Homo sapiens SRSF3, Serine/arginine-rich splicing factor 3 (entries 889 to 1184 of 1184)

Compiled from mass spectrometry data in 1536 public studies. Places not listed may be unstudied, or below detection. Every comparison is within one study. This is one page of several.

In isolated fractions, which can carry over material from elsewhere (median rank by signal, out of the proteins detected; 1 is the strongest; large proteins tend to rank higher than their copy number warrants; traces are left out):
  rhabdomyosarcoma cells, membranes; #140 of 4500 (1 study)
  HL-60 cells, SMA-resistant membranes; #85 of 1400 (1 study)
  NALM-6 cells, SMA-resistant membranes; #57 of 580 (1 study)
  naive pluripotent stem cells, chromatin; #180 of 5600 (1 study)
  HCT116 cells, nucleoli; #74 of 970 (1 study)
  kidney organoids, cellular fraction; #150 of 4100 (1 study)
  neuroblastoma tumoroids, culture medium; #87 of 1200 (1 study)
  U2OS cells, microtubule-enriched residue; #140 of 2800 (1 study)
  AGS cells, extracellular vesicles (Homo sapiens with Helicobacter pylori); #100 of 1600 (1 study)
  HEK293F cells, sucrose cushion pellet; #120 of 2000 (1 study)
  THP-1 macrophages, culture medium; #61 of 430 (1 study)
  16HBE14o- cells, microvesicles; #180 of 3800 (1 study)
  foreskin fibroblasts, cytoplasm; #230 of 5900 (1 study)
  fetal cortex cerebroids, cellular CHAPS-soluble fraction; #160 of 2700 (1 study)
  Huh7 cells, polysomes (Homo sapiens with Zika virus); #97 of 960 (1 study)
  AGS cells, extracellular vesicles; #120 of 1400 (1 study)
  KE-37 cells, centrosomes; #180 of 3000 (1 study)
  Huh7 cells, polysomes (Homo sapiens with Poliovirus); #100 of 990 (1 study)
  KBM-7 cells, chromatin; #190 of 3200 (1 study)
  Huh7 cells, polysomes; #110 of 990 (1 study)
  Huh7 cells, polysomes (Homo sapiens with Dengue virus); #100 of 880 (1 study)
  HEK293F cells, microsomes; #220 of 3500 (1 study)
  breast cancer cell lines, culture medium; #140 of 1500 (1 study)
  HCT116 cells, nucleus; #220 of 3500 (3 studies, 63 to 400)
  HEK293T cells, microsomes; #330 of 6400 (1 study)
  Capan-2 cells, culture medium; #97 of 560 (1 study)
  liver, RIPA-insoluble fraction; #160 of 1600 (1 study)
  engineered vascular tissue, soluble extract; #400 of 8100 (1 study)
  K562 cells, NP-40-soluble fraction; #320 of 5400 (1 study)
  Expi293F cells, ribosomes; #89 of 410 (1 study)
  HCT116 cells, mitochondria; #230 of 2700 (1 study)
  fetal cortex cerebroids, soluble ECM fraction; #240 of 2800 (1 study)
  MDS-L cells, nucleus; #250 of 2400 (1 study)
  B cells, cell surface; #99 of 380 (1 study)
  NCI-H358 tumoroids, extracellular matrix extract; #260 of 2500 (1 study)
  AC16 cells, extracellular vesicles; #240 of 2000 (1 study)
  kidney tubulointerstitium, extracellular matrix-enriched fraction; #210 of 1500 (1 study)
  K562 cells, extracellular vesicles; #190 of 1200 (1 study)
  activated naive B cells, cytoplasm; #130 of 560 (1 study)
  salivary pellicle, pellicle; #120 of 450 (1 study)
  retina, extracellular vesicles; #200 of 1300 (1 study)
  glioblastoma cells, mitochondria-associated membranes; #490 of 7500 (1 study)
  B cells, cell surface (Homo sapiens with Human gammaherpesvirus 4); #120 of 410 (1 study)
  induced pluripotent stem cells, mitochondria-enriched membranes; #340 of 3300 (1 study)
  neuroblastoma xenograft, plasma membrane; #400 of 4300 (1 study)
  HEK293F cells, cytosol; #340 of 2900 (1 study)
  Huh7 cells, nucleus; #410 of 4200 (1 study)
  MCF7 cells, nucleus; #200 of 980 (1 study)
  MIA PaCa-2 cells, membranes; #310 of 2300 (1 study)
  HL-60 cells, nucleus; #280 of 1900 (1 study)
  A3.01 cells, extracellular vesicles; #180 of 770 (1 study)
  SH-SY5Y cells, cell surface; #320 of 2300 (1 study)
  cerebral cortex, microvessels; #520 of 6100 (1 study)
  KU812 cells, RNA-binding proteome; #260 of 1400 (1 study)
  T47D cells, mitochondria; #320 of 2100 (1 study)
  pancreatic cancer stem cells, culture medium; #260 of 1400 (1 study)
  colorectal cancer cell lines, culture medium; #460 of 4100 (1 study)
  HEK293 cells, cytosol; #430 of 3500 (1 study)
  NGP cells, plasma membrane; #540 of 5500 (1 study)
  U2OS cells, mitochondrial membranes; #440 of 3600 (1 study)
  umbilical vein endothelial cells, mitochondria; #410 of 2900 (1 study)
  H69AR cells, membranes; #220 of 830 (1 study)
  16HBE14o- cells, microvesicles (Homo sapiens with Mycobacteroides abscessus); #520 of 4500 (1 study)
  HCT116 cells, cytoplasm; #450 of 3200 (1 study)
  Jurkat cells, SMA-resistant membranes; #320 of 1500 (1 study)
  KM12L4a cells, culture medium; #430 of 2700 (1 study)
  OE21 cells, culture medium; #290 of 1200 (1 study)
  16HBE14o- cells, extracellular vesicles; #290 of 1200 (1 study)
  MDA-MB-231 cells, cytosol; #540 of 4200 (1 study)
  HEK293F cells, cytoplasm; #640 of 5700 (1 study)
  H1299 cells, nuclear inclusions; #490 of 3300 (1 study)
  SK-OV-3 cells, extracellular vesicles; #290 of 1200 (1 study)
  substantia nigra, neuromelanin granules; #360 of 1800 (1 study)
  MDA-MB-231 cells, mitochondria; #390 of 2100 (1 study)
  HEK293T cells, gel filtration complex fractions; #340 of 1500 (1 study)
  HEK293T cells, FUS droplets; #430 of 2400 (1 study)
  LAPC-4 cells, extracellular vesicles; #660 of 5600 (1 study)
  C-33 A cells, cytoplasm; #420 of 2300 (1 study)
  cancer-associated fibroblasts, culture medium; #560 of 4100 (1 study)
  iPSC-derived astrocytes, extracellular vesicles (Homo sapiens with JC polyomavirus); #540 of 3600 (1 study)
  pancreatic cancer cell lines, culture medium; #580 of 4100 (1 study)
  HCT116 cells, culture medium; #450 of 2500 (1 study)
  RL95-2 cells, extracellular vesicles; #350 of 1400 (1 study)
  RPE1 cells, DNA-protein cross-links; #430 of 2200 (1 study)
  K562 cells, lysosomes; #570 of 3700 (1 study)
  NCCIT cells, membranes; #540 of 3400 (1 study)
  brain, extracellular matrix; #330 of 1200 (1 study)
  MDA-MB-231 cells, extracellular vesicles; #410 of 1800 (2 studies, 300 to 530)
  vascular smooth muscle cells, extracellular vesicles; #600 of 3900 (1 study)
  breast cancer bone metastatic cells, Dact1 condensates; #320 of 1100 (1 study)
  brain microvascular endothelial cells, extracellular vesicles; #520 of 2900 (1 study)
  HEK293T cells, mitochondria; #520 of 2800 (2 studies, 350 to 680)
  MEG-01 cells, secretome; #490 of 2300 (1 study)
  MCF-12F cells, mitochondria; #470 of 2100 (1 study)
  U2OS cells, mitochondria-enriched membranes; #640 of 3900 (1 study)
  U937 cells, culture medium; #470 of 2100 (1 study)
  HEK293T cells, extracellular vesicles; #480 of 2100 (3 studies, 440 to 1100)
  MIA PaCa-2 cells, culture medium; #530 of 2500 (1 study)
  Caco-2 cells, culture medium; #480 of 2100 (2 studies, 440 to 520)
  HCT116 cells, membranes; #590 of 3100 (2 studies, 180 to 990)
  apoptotic bodies, extracellular vesicles; #500 of 2200 (1 study)
  iPSC-derived motor neurons, synaptosomes; #610 of 3300 (1 study)
  fibroblasts, mitochondria; #520 of 2300 (1 study)
  lung cancer cell lines, culture medium; #690 of 4100 (1 study)
  RPMI 8226 cells, cell surface; #460 of 1700 (1 study)
  BxPC-3 cells, culture medium; #560 of 2600 (1 study)
  BEAS-2B cells, nucleus; #660 of 3600 (1 study)
  LoVo cells, culture medium; #510 of 2100 (1 study)
  SW480 cells, culture medium; #680 of 3700 (2 studies, 620 to 730)
  N/TERT keratinocytes, cell surface; #600 of 2800 (1 study)
  K562 cells, lysosomal insoluble fraction; #680 of 3600 (1 study)
  HCT116 cells, extracellular vesicles; #490 of 1800 (1 study)
  blood plasma, depleted of abundant proteins; #540 of 2200 (1 study)
  HEK293 cells, chromatin; #800 of 4500 (1 study)
  IMR-5 cells, plasma membrane; #800 of 4500 (1 study)
  KG-1a cells, SMA-resistant membranes; #610 of 2700 (1 study)
  lung, soluble fraction; #570 of 2300 (1 study)
  HAP1 cells, mitochondria; #630 of 2700 (1 study)
  iPSC-derived cardiac fibroblast matrix, decellularized extracellular matrix; #930 of 5700 (1 study)
  PANC-1 cells, culture medium; #690 of 2800 (1 study)
  HT-29 cells, extracellular vesicles; #640 of 2300 (1 study)
  REH cells, cell surface; #640 of 2300 (1 study)
  RS4;11 cells, cell surface; #700 of 2600 (1 study)
  liver, RIPA-soluble fraction; #660 of 2200 (1 study)
  HIPEC cells, extracellular vesicles (Homo sapiens with Human betaherpesvirus 5); #660 of 2300 (1 study)
  Jurkat cells, extracellular vesicles; #780 of 3100 (2 studies, 380 to 1200)
  fibroblasts, nucleus; #1200 of 6600 (1 study)
  L363 cells, cell surface; #790 of 3000 (1 study)
  MOLM-14 cells, extracellular vesicles; #780 of 2800 (1 study)
  PNT2 cells, membranes; #820 of 3000 (1 study)
  colorectal cancer organoids, culture medium; #940 of 3700 (1 study)
  AMO-1 cells, cell surface; #880 of 3300 (1 study)
  fibroblasts, nucleus (Homo sapiens with Murine respirovirus); #1300 of 6600 (1 study)
  A549 cells, early endosomes (Homo sapiens with Influenza A virus); #1300 of 7400 (1 study)
  RPE1 cells, chromatin; #1100 of 4600 (1 study)
  NCI-H358 cells in decellularized lung scaffold, extracellular matrix extract (Homo sapiens with Rattus norvegicus); #870 of 3000 (1 study)
  LS1034 cells, culture medium; #1200 of 5700 (1 study)
  HBEC34-KT cells, culture medium; #1200 of 5000 (1 study)
  ASC52telo cells, extracellular vesicles; #1000 of 3700 (1 study)
  iPSC-derived astrocytes, extracellular vesicles; #1000 of 3600 (1 study)
  HEK293 cells, soluble fraction; #1200 of 4300 (1 study)
  Huh7 cells, cytoplasm; #1400 of 5700 (1 study)
  angular gyrus, sarkosyl-insoluble fraction; #2200 of 7500 (1 study)

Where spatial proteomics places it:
  nucleus; U2OS cells, NCI-H1568 cells, NCI-H1975 cells, NCI-H2009 cells, NCI-H727 cells, MRC-5 cells, fibroblasts, HEK293 cells, SGBS preadipocytes, THP-1 cells, CFBE41o- cells
  high-density nucleosol, including ribosome; HCC827 cells, MCF7 cells, NCI-H322 cells, U251 cells

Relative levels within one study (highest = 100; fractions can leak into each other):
  haematopoietic and lymphoid cancer cell lines 100, prostate cancer cell lines 76, bone cancer cell lines 73, esophagus cancer cell lines 69, down to thyroid cancer cells 40
  ABC-1 cells 100, RERF-LC-KJ cells 64, PC-3 cells 16
  hCMEC/D3 cells crude membranes 100, HBMEC/ciB cells crude membranes 75, hCMEC/D3 cells plasma membrane 51, HBMEC/ciB cells plasma membrane 39
  embryoid bodies 100, induced pluripotent stem cells 89, foreskin fibroblasts 55
  HEL92.1.7 cells 100, MOLM-13 cells 83, SET-2 cells 79, OCI-AML2 cells 75, down to SD-1 cells 46
  PNT2 cells membranes 100, SK-BR-3 cells membranes 76, Caco-2 cells membranes 32
  pelvis 100, vertebra 73, skull 49
  stromal vascular fraction 100, white adipose tissue 36, adipocytes 24
  Huh7 cells 100, HepG2 cells 93, Hep3B cells 93, PH5CH hepatocytes 90, down to SNU-387 cells 49
  MIA PaCa-2 cells 100, PANC-1 cells 90, AsPC-1 cells 65, HPAC cells 58, down to Panc 10.05 cells 20
  fractions of neural stem cells: nucleus 100, whole 39, cytosol 36
  fractions of HEK293T cells: microsomes 100, whole 21, REEP5-positive ER membrane vesicles 16
  fractions of HEK293T cells: microsomes 100, whole 23, SEC61b-positive ER membrane vesicles 12
  fractions of MDA-MB-231 cells: small extracellular vesicles 100, blebbisomes 31, large extracellular vesicles 21, motile vesicles 9

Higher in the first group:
  SARS-CoV-2 infection vs mock [primary human brain astrocytes cultured from healthy cortical tissue]: 1.4× (n=3)
  HIV-1 and SARS-CoV-2 co-infection vs mock [primary human brain astrocytes cultured from healthy cortical tissue]: 1.8× (n=3)
  7 days storage vs immediate processing, citrate tube [large extracellular vesicles isolated from blood plasma of healthy adults]: quantified only in Citrate 7 d (n=3)
  triple-negative breast tumor vs matched adjacent non-tumor tissue [surgically resected breast tissue from patients with triple-negative breast cancer]: 2.1× (n=9)
  development group (neonates and infants) vs children and adults [brain microvessels isolated from post-mortem human cortex]: 2× (n=10)
  primary colorectal carcinoma vs normal adjacent mucosa [colon tissue of patients with metastatic colorectal cancer]: 3.9× (n=4)
  colorectal adenocarcinoma vs matched benign colonic mucosa [colorectal adenocarcinoma tissue of colorectal cancer patients vs colonic mucosa of colorectal cancer patients]: 1.6× (n=15)
  TGFB1 (10 ng/mL, 48 h) vs untreated [human HCCLM3 hepatocellular carcinoma cells]: 2× (n=3)
  GTPBP8 knockout vs wild type [mitochondria isolated from human HEK293 cells]: 1.9× (n=3)
  POMGNT1 knockout vs wild type [human HEK293T cells]: 1.6× (n=5)
  day 7 vs day 0 of differentiation [human imBMEP-A immortalized bone marrow erythroid progenitor cells]: 2× (n=8)
  ATG12 knockout vs wild type [day-12 induced neurons derived from human H9 embryonic stem cells]: 5.8× (n=3)
  JC polyomavirus infection (day 14) vs mock infection [small extracellular vesicles from the supernatant of human iPSC-derived astrocytes]: 2.5× (n=4)
  JC polyomavirus infection (day 21) vs mock infection [small extracellular vesicles from the supernatant of human iPSC-derived astrocytes]: 5.6× (n=4)
  JC polyomavirus infection (day 28) vs mock infection [small extracellular vesicles from the supernatant of human iPSC-derived astrocytes]: 4.4× (n=4)
  day 1 vs day 0 of doxycycline-induced NGN3 differentiation [human NGN3-inducible iPSC-derived neurons (NGN3m line) differentiated in culture]: 2× (n=3)
  day 3 vs day 0 of doxycycline-induced NGN3 differentiation [human NGN3-inducible iPSC-derived neurons (NGN3m line) differentiated in culture]: 2.7× (n=3)
  day 5 vs day 0 of doxycycline-induced NGN3 differentiation [human NGN3-inducible iPSC-derived neurons (NGN3m line) differentiated in culture]: 4.1× (n=3)
  day 7 of differentiation vs day 0 iPSCs [human Ff-I01 iPSCs differentiated into hepatocyte-like cells in 2D culture]: 2× (n=3)
  day 9 of differentiation vs day 0 iPSCs [human Ff-I01 iPSCs differentiated into hepatocyte-like cells in 2D culture]: 1.7× (n=3)
  day 11 of differentiation vs day 0 iPSCs [human Ff-I01 iPSCs differentiated into hepatocyte-like cells in 2D culture]: 1.4× (n=3)
  polyomavirus BK nephropathy vs stable graft function control [formalin-fixed paraffin-embedded kidney transplant biopsies from patients]: 3× (n=5, technical repeats)
  diabetic kidney disease vs non-diseased kidney [formalin-fixed paraffin-embedded kidney explant tissue from humans]: 1.7× (n=5)
  liver metastasis vs normal adjacent colon mucosa [liver tissue of patients with metastatic colorectal cancer vs colon tissue of patients with metastatic colorectal cancer]: 8.9× (n=4)
  lymphocyte-rich hepatocellular carcinoma vs adjacent normal tissue [formalin-fixed paraffin-embedded liver tissue from patients with hepatocellular carcinoma]: 1.5× (n=13)
  hepatocellular carcinoma tumor vs adjacent non-tumorous liver [immune cell-depleted cell pellets (tumor, hepatocyte and stromal cells) from liver tissue of patients with hepatocellular carcinoma]: 1.7× (n=29)
  severe alcohol-related hepatitis vs healthy liver [RIPA-soluble protein fraction of human liver tissue]: 1.6× (n=11)
  MALAT1 knockdown vs negative control [human LM3 hepatocellular carcinoma cells]: 2.4× (n=3)
  A-83-01 vs no inhibitor, both with TGFb [human LX2 hepatic stellate cells]: 1.7× (n=3)
  co-culture with neural progenitor cells vs spheroids alone [human MCF-7 breast cancer cells FACS-sorted from 3D spheroids]: 1.5× (n=4)
  formalin-fixed paraffin-embedded vs fresh frozen preservation [WHO grade I meningioma tumour tissue from patients]: 2× (n=8)
  100 nM crenolanib vs DMSO control [extracellular vesicles secreted by human MOLM-14 acute myeloid leukemia cells]: 1.7× (n=3)
  10 nM crenolanib plus 50 nM HPI-1 vs DMSO control [extracellular vesicles secreted by human MOLM-14 acute myeloid leukemia cells]: 1.5× (n=3)
  day 10 vs day 1 of differentiation, with IGF1 [primary human myotubes differentiated in culture from skeletal muscle myoblasts in serum-free medium]: 1.5× (n=4)
  acinar cell carcinoma vs normal [formalin-fixed paraffin-embedded pancreas tissue from people]: 4.2× (n=9)
  pancreatoblastoma vs normal [formalin-fixed paraffin-embedded pancreas tissue from people]: 4.1× (n=9)
  pancreatic ductal adenocarcinoma vs normal [formalin-fixed paraffin-embedded pancreas tissue from people]: 1.8× (n=9)
  formic acid vs water resuspension of the pellet [proteinase K-resistant amyloid-enriched pellet from human RT4 bladder cancer cells]: 4.6× (n=3)
  ST8Sia2 siRNA silencing vs transfection reagent alone, both infected with T. cruzi [human SH-SY5Y neuroblastoma cells infected with Trypanosoma cruzi]: 1.7× (n=3)
  synovial sarcoma vs undifferentiated pleomorphic sarcoma [formalin-fixed paraffin-embedded soft tissue sarcoma tumours from patients]: 2.3× (n=8)
  oxaliplatin vs untreated, both with scramble siRNA [human SW620 colorectal cancer cells]: 1.9× (n=3)
  oxaliplatin vs untreated, both with OGT knockdown [human SW620 colorectal cancer cells]: 1.7× (n=3)
  semantic dementia vs non-demented controls [laser-microdissected grey matter of temporal cortex from human post-mortem brain]: 1.5× (n=22)
  Semliki Forest virus infection vs mock [human THP-1 cells]: 1.7× (n=4)
  TNF plus Smac mimetic plus IDN-6556 (7 h) vs untreated [culture supernatant of human U937 cells]: 1.9× (n=4)
  IDN-6556 added to TNF plus Smac mimetic (7 h) [culture supernatant of human U937 cells]: 2.1× (n=4)

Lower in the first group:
  actinomycin D + nutlin-3a vs untreated [human A549 lung carcinoma cells (lysate)]: 1.9× (n=3)
  osteogenic induction for 14 days vs growth medium (day 0), mock control cells [human ASC/TERT1 adipose-derived mesenchymal stem cells carrying an empty vector]: 1.5× (n=3)
  paraquat (100 µM, 24 h) vs untreated [primary human brain microvascular endothelial cells]: 1.6× (n=3)
  TWS119 (7 µmol/L) vs DMSO [chronically stimulated human primary CD8+ T cells expanded in culture]: 1.9× (n=3)
  day 70 vs day 0 of differentiation [human cerebral organoids derived from stem cells]: 1.5× (n=4)
  day 120 vs day 0 of differentiation [human cerebral organoids derived from stem cells]: 1.6× (n=4)
  Alzheimer's disease (Braak 4-6) vs non-demented controls (Braak 0-3) [frontal cortex tissue homogenates from human donors]: 1.6× (n=30)
  CSC-enriched spheroids in serum-free 3D culture vs adherent parental cells in serum-containing medium [human HCT116 colorectal cancer cells]: 2.2× (n=3)
  Httex1 72Q-GFP vs GFP alone [urea-soluble insoluble fraction of human HEK293 cells transfected with huntingtin exon 1 constructs]: 2.1× (n=3)
  AIFM1 knockout vs wild type [AIFM1 complex size-exclusion fractions (100-200 kDa) of lysates from human HEK293T cells]: 1.7× (n=4)
  MG132 vs DMSO in cysteine-free medium [human HEK293T cells]: 1.8× (n=4)
  day 12 of hepatogenic differentiation vs day 0 undifferentiated [human induced pluripotent stem cells undergoing hepatogenic differentiation]: 1.7× (n=4)
  day 12 of HC3X differentiation vs day 0 undifferentiated [human induced pluripotent stem cells undergoing hepatogenic differentiation]: 2.2× (n=4)
  day 20 of HC3X differentiation vs day 0 undifferentiated [human induced pluripotent stem cells undergoing hepatogenic differentiation]: 2.5× (n=4)
  PRMT6 knockout vs none, both in JMJD5 knockout cells [human HepG2 cells]: 1.9× (n=3)
  25 µM mitragynine (24 h) vs DMSO vehicle [human HT-29 colorectal adenocarcinoma cells]: 1.6× (n=5)
  ionizing radiation-induced senescence vs proliferating cells [human hTERT RPE-1 retinal pigment epithelial cells]: 2.2× (n=4)
  day 40 neurons vs undifferentiated iPSCs [human iPSC-derived NGN2-induced glial-free excitatory neurons (igNeurons) differentiated from iPSCs]: 2× (n=3)
  day 60 vs day 5 of maturation, wild type [human iPSC-derived cardiomyocytes]: 2.4× (n=3)
  day 60 vs day 5 of maturation, cTnC D65A mutant [human iPSC-derived cardiomyocytes]: 1.6× (n=3)
  day 21 of neuronal differentiation vs undifferentiated iPSCs [human KOLF2.1J iPSCs differentiated into neurons in culture]: 1.6× (n=5)
  day 21 of differentiation vs day 0 iPSCs [human Ff-I01 iPSCs differentiated into hepatocyte-like cells in 2D culture]: 1.8× (n=3)
  MYLIP knockdown vs non-targeting control [lysosomes isolated by Lyso-IP from human K562 CRISPRi cells (total lysosomal extract)]: 1.5× (n=3)
  ATP6V1E1 knockdown vs non-targeting control [lysosomes isolated by Lyso-IP from human K562 CRISPRi cells (total lysosomal extract)]: 2× (n=3)
  differentiation day 4 (96 h) vs proliferating myoblasts (day -1) [immortalized human KM155C25 skeletal muscle satellite cells]: 1.3× (n=3)
  fibrotic honeycomb airways vs non-fibrotic control airways [airway cells laser-microdissected from human lung tissue sections]: 1.6× (n=6)
  M1 macrophages vs monocytes [monocyte-derived myeloid cells from healthy human blood donors vs monocytes from healthy human blood donors]: 1.6× (n=3)
  M2 macrophages vs monocytes [monocyte-derived myeloid cells from healthy human blood donors vs monocytes from healthy human blood donors]: 2× (n=3)
  palbociclib (7 days) vs DMSO, in serum-containing medium [human MDA-MB-231 breast cancer cells]: 1.8× (n=2)
  palbociclib (7 days) vs DMSO, serum-free medium for the last 24 h [human MDA-MB-231 breast cancer cells]: 1.7× (n=3)
  CPYPP (10 µM, 24 h) vs untreated [human MDA-MB-435 cells]: 1.5× (n=2)
  5 uM brequinar (7 days) vs DMSO [human PaTu-8902 pancreatic cancer cells]: 1.3× (n=3)
  PC3 prostate cancer cells vs benign RWPE-1 cells, both in MEM [human PC3 prostate cancer cells vs human RWPE-1 benign prostate epithelial cells]: 1.9× (n=3)
  day 18 vs day 0 of neuronal induction, 2D culture [human ReNcell neural stem cells differentiated into neurons]: 1.4× (n=2)
  palbociclib 6 days vs 2 days [human RPE1 cells arrested in G1 with palbociclib]: 1.4× (n=3)
  palbociclib alone (enlarged) vs palbociclib plus Torin1 for 6 days [human RPE1 cells arrested in G1 with palbociclib]: 1.5× (n=3)
  enlarged cells vs contact-inhibited cells, both in palbociclib for 6 days [human RPE1 cells arrested in G1 with palbociclib]: 1.5× (n=3)
  2 days after wounding vs 1 day after wounding [full-thickness skin biopsies from leg wounds of healthy older adults]: 1.4× (n=14)
  MZ1-resistant vs parental [human SUM159 breast cancer cells]: 1.7× (n=4)
  Sertoli cell only syndrome vs obstructive azoospermia with normal spermatogenesis [formalin-fixed paraffin-embedded testis biopsies from men with azoospermia]: 1.6× (n=9)
  aging vs control [human WI-38 fibroblast cells]: 2.1×

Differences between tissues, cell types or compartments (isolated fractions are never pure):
  late vs early endosomes, infected without amphotericin B [Homo sapiens A549 cells]: 2× lower (n=3)
  primary adipocytes vs stromal vascular fraction [Homo sapiens]: 3.8× lower (n=7)
  nucleus vs cytosol, resting cells [Homo sapiens CD4+ T cells]: 4.5× higher (n=3)
  isolated cerebral vessels vs bulk cortical tissue [cortical brain tissue of healthy adult humans]: 8.7× higher (n=4)
  nucleus vs cytoplasm in mock-infected cells [Homo sapiens cultured cells]: 40× higher (n=4)
  supermeres vs extracellular vesicle pellet, 3D culture [conditioned medium of human DiFi colorectal cancer cells]: quantified only in EV pellet 3D (n=3)
  embryonic stem cells vs foreskin fibroblasts [Homo sapiens]: 1.7× higher (n=3)
  fibroblasts vs iPSCs [Homo sapiens]: 1.6× lower (n=3)
  foreskin fibroblasts vs H9 embryonic stem cells [Homo sapiens]: 1.6× lower (n=3)
  foreskin fibroblasts vs HS980 embryonic stem cells [Homo sapiens]: 1.6× lower (n=3)
  nuclear vs cytoplasmic fraction, mock-infected [Homo sapiens foreskin fibroblasts]: 2.6× higher (n=3)
  plasma membrane vs crude membrane in HBMEC/ciB cells [Homo sapiens HBMEC/ciB cells]: 2× lower (n=3)
  plasma membrane vs crude membrane in hCMEC/D3 cells [Homo sapiens hCMEC/D3 cells]: 2.1× lower (n=3)
  nuclear fraction vs cytoplasmic fraction [Homo sapiens HEK293F cells]: 28× higher (n=4)
  microsomes vs cell lysate [human HEK293T cells expressing cleavable epitope-tagged REEP5]: 4.5× higher (n=3)
  microsomes vs cell lysate [human HEK293T cells expressing cleavable epitope-tagged SEC61b]: 4.3× higher (n=3)
  neurites vs somata, wild-type ZNF804A [Homo sapiens iPSC-derived cortical neurons]: 2.9× lower (n=5)
  CD44-negative GLAST-negative oligodendrocyte-like cells vs CD44-positive GLAST-positive astrocyte-like cells [sorted cells of the IDH1-mutant astrocytoma-derived line LGG275 after growth factor withdrawal]: 2× higher (n=3)
  MoVes vs small EVs [extracellular vesicles from human MDA-MB-231 breast cancer cells]: 11× lower (n=3)
  nucleus vs whole cell input [human neural stem cells]: 2.5× higher (n=4)
  nucleus vs cytosol [human neural stem cells]: 2.7× higher (n=4)
  skull vs pelvis [Homo sapiens]: 2.1× lower (n=15)
  spinal cord vs cerebral cortex [formalin-fixed paraffin-embedded mid-gestation human fetal brain tissue (14-16 gestational weeks)]: 3.2× lower (n=6)
  small extracellular vesicles vs cell lysate [human SW480 colorectal cancer cells]: 12× lower (n=3)
  small membrane-bound remnants vs cell lysate [human SW480 colorectal cancer cells]: 4.7× lower (n=3)
  large extracellular vesicles vs cell lysate [human SW620 colorectal cancer cells]: 22× lower (n=3)
  small membrane-bound remnants vs cell lysate [human SW620 colorectal cancer cells]: 3.6× lower (n=3)
  whole adipose tissue vs stromal vascular fraction [Homo sapiens]: 2.4× lower (n=7)

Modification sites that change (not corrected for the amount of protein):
  K11 acetylation (P84103): HDAC3 knockout with catalytically inactive HDAC3 vs wild type [human HAP1 cells]: 1.5× higher (n=3)
  S108 phosphorylation (P84103): z-VAD-FMK added to carfilzomib vs carfilzomib alone [human MM.1S multiple myeloma cells]: 1.9× lower (n=3)
  S108 phosphorylation (P84103): okadaic acid vs untreated [human retinal pigment epithelial cells]: 1.3× lower (n=3)
  S120 and/or S122 and/or S124 phosphorylation (P84103): vvDD-IL2 vaccinia virus infection vs mock [human PANC-1 pancreatic carcinoma cells]: 2× higher (n=4)
  S130 phosphorylation (P84103): MRTX1257 (72 h) vs DMSO [human SW837 colorectal cancer cells]: 3.8× higher (n=4)
  S138 phosphorylation (P84103): MRTX1257 (24 h) vs DMSO [human SW837 colorectal cancer cells]: 2.7× higher (n=4)
  S138 phosphorylation (P84103): MRTX1257 (72 h) vs DMSO [human SW837 colorectal cancer cells]: 2.9× higher (n=4)
  S138 and/or S140 phosphorylation (P84103): monkeypox virus infection (24 h) vs mock [human foreskin fibroblast HFF-1 cells]: 8.2× higher (n=5)
  S138 and/or S140 phosphorylation (P84103): activation for 6 h vs unstimulated [human Jurkat T cells]: 2.4× higher (n=3)
  S138 and/or S140 phosphorylation (P84103): SCF (30 min) vs untreated [human skin-derived mast cells cultured from skin]: 4.1× lower (n=3)
  S138 and/or S140 phosphorylation (P84103): SCF (30 min) vs untreated [human skin-derived mast cells cultured from foreskin tissue]: 4.1× lower (n=3)
  S148 and/or S150 phosphorylation (P84103): Humanin (200 nM, 12 h) vs untreated [patient-derived glioblastoma stem-like cells grown in culture]: 4.2× lower (n=3)
  S150 phosphorylation (P84103): MRTX1257 (72 h) vs DMSO [human SW837 colorectal cancer cells]: 4.7× higher (n=4)
  S160 phosphorylation (P84103): MRTX1257 (24 h) vs DMSO [human SW837 colorectal cancer cells]: 2.2× higher (n=4)
  S160 phosphorylation (P84103): MRTX1257 (72 h) vs DMSO [human SW837 colorectal cancer cells]: 5.6× higher (n=4)
  S5 phosphorylation (P84103): 10% serum (10 min) vs untreated [human DLD-1 cells]: 1.7× lower (n=4)
  S5 phosphorylation (P84103): Salmonella infection (2 h) vs uninfected [human HCT116 cells]: 1.7× higher (n=3)
  S5 phosphorylation (P84103): FGF4 (1 h) vs untreated [human MCF-7 breast cancer cells]: 2.2× lower (n=3)
  S5 phosphorylation (P84103): kinase-dead DYRK1A(K188R)-SFB vs wild-type DYRK1A-SFB overexpression [human RPE-1 retinal pigment epithelial cells]: 1.4× lower (n=4)
  S5 phosphorylation (P84103): LB-100 (4 µM, 12 h) vs untreated [human SW-480 colorectal adenocarcinoma cells]: 3.3× higher (n=4)
  S95 phosphorylation (P84103): 30 min anti-IgM stimulation vs unstimulated, both with DMSO solvent [human BL-2 Burkitt lymphoma cells]: 1.3× lower (n=2)
  Y13 tyrosine phosphorylation (P84103): CSK inhibitor (120 min) vs DMSO [human DOHH2 B-cell lymphoma cells]: 2.2× lower (n=3)